== GLUD1, Glutamate dehydrogenase 1, mitochondrial, Sus scrofa ==

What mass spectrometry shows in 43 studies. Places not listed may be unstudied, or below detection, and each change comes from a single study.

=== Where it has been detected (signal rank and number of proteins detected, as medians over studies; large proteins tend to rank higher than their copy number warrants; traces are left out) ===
- liver	#9 of 3700 (2 studies, 5 to 13)
- IPEC-J2 cells	#13 of 2000 (1 study)
- IPEC-J2 cells (Sus scrofa with Salmonella enterica)	#20 of 2100 (1 study)
- liver	#19 of 1500 (1 study)
- anterior pituitary cells	#55 of 6400 (1 study)
- kidney	#40 of 3300 (1 study)
- cerebral cortex	#57 of 4600 (1 study)
- glomerulus	#59 of 1400 (1 study)
- retina	#44 of 630 (2 studies, 42 to 46)
- peripheral blood mononuclear cells	#110 of 2800 (1 study)
- fermented sausage (Sus scrofa with Lactococcus lactis)	#110 of 1900 (1 study)
- muscle satellite cells	#130 of 2700 (1 study)
- pancreatic ductal organoids	#300 of 8300 (1 study)
- right ventricle	#230 of 5000 (1 study)
- left atrium	#240 of 5200 (1 study)
- endometrium	#240 of 5100 (1 study)
- left ventricle	#240 of 5000 (1 study)
- right atrium	#260 of 5200 (1 study)
- Sertoli cells	#30 of 59 (1 study)
- jejunum	#140 of 1300 (1 study)
- ileum	#250 of 3300 (1 study)
- granulosa cells	#270 of 3700 (2 studies, 190 to 350)
- airway leukocytes	#230 of 2400 (1 study)
- lung	#330 of 4600 (1 study)
- lung upper lobe	#270 of 2900 (1 study)
- longissimus dorsi muscle	#360 of 5100 (1 study)
- caudate nucleus	#360 of 5100 (1 study)
- lung lower lobe	#290 of 3200 (1 study)
- lung	#360 of 4200 (2 studies, 340 to 390)
- jejunum	#330 of 3500 (1 study)
- artery	#270 of 2100 (1 study)
- jejunum (Sus scrofa domesticus with Porcine epidemic diarrhea virus)	#220 of 1300 (1 study)
- adenohypophysis	#340 of 2600 (1 study)
- heart	#260 of 1400 (1 study)
- stomach pylorus	#400 of 3000 (1 study)
- breast	#360 of 2200 (1 study)
- pancreas	#660 of 6500 (2 studies, 330 to 980)
- cecum	#490 of 3500 (1 study)
- bladder urothelium	#190 of 490 (1 study)
- heart	#370 of 1700 (3 studies, 320 to 380)
- duodenum	#530 of 3500 (1 study)
- heart left ventricle	#450 of 2400 (2 studies, 350 to 550)
- small intestine submucosa	#360 of 1300 (1 study)
- distal colon	#620 of 3200 (1 study)
- mandibular alveolar bone	#220 of 400 (1 study)
- stomach fundus	#580 of 2400 (1 study)
- vocal fold	#480 of 1600 (1 study)
- skeletal muscle (thigh)	#520 of 1700 (1 study)
- skeletal muscle (upper arm)	#540 of 1600 (1 study)
- maxillary alveolar bone	#280 of 430 (1 study)
- proximal colon	#820 of 3500 (1 study)
- skeletal muscle	#660 of 2100 (3 studies, 520 to 1100)
- sperm	#960 of 1700 (1 study)
- sperm	#1100 of 1800 (1 study)

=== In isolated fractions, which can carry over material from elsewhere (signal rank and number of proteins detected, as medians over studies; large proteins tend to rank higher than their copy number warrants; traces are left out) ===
- liver, microsomes	#3 of 1600 (1 study)
- liver, microsomes	#16 of 1800 (1 study)
- artery, decellularized extracellular matrix	#210 of 2400 (1 study)
- liver, cytosol	#170 of 1300 (1 study)
- kidney, cytosol	#320 of 1600 (1 study)

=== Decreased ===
- jejunum of 7-day-old piglets; PEDV infection vs uninfected control: 1.6-fold (n=7)
- longissimus dorsi muscle of large-body Lijiang pigs; 6 months vs 0 months old, large-body Lijiang pigs: 1.8-fold (n=3)
- longissimus dorsi muscle of small-body Lijiang pigs; 6 months vs 0 months old, small-body Lijiang pigs: 3.8-fold (n=3)

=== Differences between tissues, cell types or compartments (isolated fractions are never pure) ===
- gastrointestinal mucus of adult pig; jejunum vs proximal colon: 1.6-fold higher (n=3)